# ANGPTL7 Angiopoietin-related protein 7 in Homo sapiens

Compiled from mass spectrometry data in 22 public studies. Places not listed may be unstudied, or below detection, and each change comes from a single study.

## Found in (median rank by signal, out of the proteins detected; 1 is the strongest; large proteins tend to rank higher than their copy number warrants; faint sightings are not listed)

muscle-tendon tissue: no. 88 of 3000 (1 study)
aqueous humor: no. 270 of 740 (6 studies, 200 to 350)
outer annulus fibrosus: no. 430 of 1500 (1 study)
vitreous humor: no. 310 of 540 (1 study)
NP/inner annulus fibrosus: no. 440 of 990 (1 study)
cerebrospinal fluid: no. 570 of 1200 (7 studies, 400 to 840)
soleus muscle: no. 2900 of 5800 (1 study)
midbrain organoids: no. 4300 of 6300 (1 study)

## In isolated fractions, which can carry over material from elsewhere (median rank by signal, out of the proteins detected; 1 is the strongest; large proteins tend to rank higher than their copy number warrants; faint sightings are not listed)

glioblastoma cells, culture medium: no. 290 of 2300 (1 study)
myotubes, culture medium: no. 620 of 2500 (1 study)

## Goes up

TGFb1 (20 ng/ml, 5 h) vs untreated, both with control siRNA — conditioned medium of immortalized Duchenne muscular dystrophy human myotubes — 7.2× (n=3)
TGFb1 (20 ng/ml, 5 h) vs untreated, both with SETDB1 knockdown — conditioned medium of immortalized Duchenne muscular dystrophy human myotubes — 4.2× (n=3)
48 h after enzymatic dissociation vs undissociated monolayer — human induced pluripotent stem cell-derived retinal pigment epithelium monolayers — 3.7× (n=3)

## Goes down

subarachnoid hemorrhage vs control — cerebrospinal fluid from human patients — 1.6× (n=4)